## Glycine max GLYMA_09G173500 (Prohibitin) [I1L437]

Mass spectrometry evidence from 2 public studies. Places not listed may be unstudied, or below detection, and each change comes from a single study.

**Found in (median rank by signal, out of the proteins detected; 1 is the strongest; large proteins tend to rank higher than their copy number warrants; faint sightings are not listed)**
root; rank 1900 of 5500 (1 study)
alternative protein food; rank 1900 of 4300 (1 study)

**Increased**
roots including hypocotyl of 4-day-old soybean seedlings, cultivar Enrei; flooding (2 days) vs non-flooded, in wild type: 2.2-fold (n=3)